Title: Arabidopsis thaliana At2g33585, Subtilisin-like protease

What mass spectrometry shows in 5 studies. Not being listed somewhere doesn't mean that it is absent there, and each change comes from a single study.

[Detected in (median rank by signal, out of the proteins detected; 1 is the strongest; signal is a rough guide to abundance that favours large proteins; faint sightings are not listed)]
- seed [no. 5300 of 7800 (1 study)]
- whole plant [no. 6600 of 10000 (1 study)]

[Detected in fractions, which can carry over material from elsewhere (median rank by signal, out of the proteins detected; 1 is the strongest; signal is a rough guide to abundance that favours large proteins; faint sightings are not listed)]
- root, plasma membrane [no. 1200 of 4800 (1 study)]

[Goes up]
- Arabidopsis thaliana plants | nitrogen starvation vs control with nitrogen, in atg5 knockout | 2.6x (n=4)
- Arabidopsis thaliana plants | nitrogen starvation vs control with nitrogen, in atg7 knockout | 1.7x (n=4)

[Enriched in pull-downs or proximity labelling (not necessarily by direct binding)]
- streptavidin pull-downs of mitochondria from Arabidopsis thaliana root cell cultures | MTF BirA mitochondrial pull-down vs wild-type control pull-down | 2.1x (n=3)
- mRACE affinity purifications from Arabidopsis thaliana root cultures | mRACE pull-down of MTF-labelled mitochondria vs wild-type negative control, root cultures | 2.3x (n=3)